**Xirp1, Xin actin-binding repeat containing 1, Rattus norvegicus**

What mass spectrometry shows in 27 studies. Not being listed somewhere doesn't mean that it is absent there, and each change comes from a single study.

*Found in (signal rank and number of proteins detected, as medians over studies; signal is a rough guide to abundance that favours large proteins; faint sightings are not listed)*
• atrial cardiomyocytes  no. 160 of 4400 (1 study)
• primitive heart tube  no. 260 of 7100 (1 study)
• heart  no. 640 of 4200 (9 studies, middle half 580 to 960)
• right atrium  no. 780 of 5700 (1 study)
• left atrium  no. 790 of 5600 (1 study)
• cardiomyocyte-neuron co-culture  no. 590 of 2500 (1 study)
• right ventricle  no. 900 of 5300 (1 study)
• heart left ventricle  no. 820 of 3300 (4 studies, 400 to 1200)
• left ventricle  no. 1100 of 5400 (1 study)
• cardiomyocytes  no. 860 of 3500 (2 studies, 300 to 1400)
• plantaris muscle  no. 560 of 1100 (1 study)
• heart primordium  no. 1500 of 7200 (1 study)
• skeletal muscle  no. 1400 of 3400 (1 study)
• NR8383 cells  no. 2900 of 6000 (1 study)
• bone marrow mesenchymal stromal cells  no. 4700 of 7300 (1 study)

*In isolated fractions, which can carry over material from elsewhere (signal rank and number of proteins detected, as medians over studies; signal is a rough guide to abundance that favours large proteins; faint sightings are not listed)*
• L6 myoblasts, membranes  no. 1800 of 6200 (1 study)

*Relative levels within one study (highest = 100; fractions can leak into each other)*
• skeletal muscle 100, testis 9

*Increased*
• left ventricle of heart of adult male Wistar rats | LPS-induced septic shock vs saline control | 2.2x (n=6)
• left ventricular myocardium of adult male Sprague-Dawley rats | 4 h after 13.5 min ischemia-reperfusion vs early time point, without preconditioning | 1.5x (n=8)
• membrane-enriched fraction of rat L6 myoblast cell line differentiated into myotubes | 1 day of differentiation vs undifferentiated myoblasts | 1.4x (n=3)
• membrane-enriched fraction of rat L6 myoblast cell line differentiated into myotubes | 3 days of differentiation vs undifferentiated myoblasts | 1.8x (n=3)
• membrane-enriched fraction of rat L6 myoblast cell line differentiated into myotubes | 7-day myotubes vs undifferentiated myoblasts | 2.8x (n=3)

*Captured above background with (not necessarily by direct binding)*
• streptavidin pull-downs from adult rat cardiomyocytes expressing Cavβ2b-V5-APEX2, treated with biotin-phenol | biotinylated (+H2O2) vs non-activated (-H2O2) Cavβ2b-APEX2 pull-down | quantified only in with H2O2 (n=3)
• RFP-Trap pull-downs from neonatal rat ventricular myocytes | PDE3A2-mCherry pull-down vs mCherry alone | quantified only in PDE3A2 bait (n=3)

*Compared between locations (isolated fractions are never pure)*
• Rattus norvegicus | cardiac fibroblasts vs cardiomyocytes | quantified only in cardiomyocytes (n=3)
• Rattus norvegicus | leg muscle vs kidney | quantified only in leg muscle (n=4)

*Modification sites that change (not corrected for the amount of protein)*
• S320 phosphorylation (D4ABA9): differentiated rat L6 myotubes | hyperosmotic stress vs untreated | 3x higher (n=3)
• S501 phosphorylation (D4ABA9): differentiated rat L6 myotubes | hyperosmotic stress vs untreated | 3.2x higher (n=3)
• S505 phosphorylation (D4ABA9): differentiated rat L6 myotubes | hyperosmotic stress vs untreated | 2.1x higher (n=3)
• S558 phosphorylation (D4ABA9): differentiated rat L6 myotubes | DNP vs untreated | 4.3x higher (n=4)
• S558 phosphorylation (D4ABA9): differentiated rat L6 myotubes | aripiprazole vs untreated | 3.6x higher (n=4)
• S558 phosphorylation (D4ABA9): differentiated rat L6 myotubes | thapsigargin vs untreated | 2.5x higher (n=4)
• S558 phosphorylation (D4ABA9): differentiated rat L6 myotubes | hyperosmotic stress vs untreated | 3.8x higher (n=3)
• S745 phosphorylation (D4ABA9): differentiated rat L6 myotubes | hyperosmotic stress vs untreated | 4.1x higher (n=3)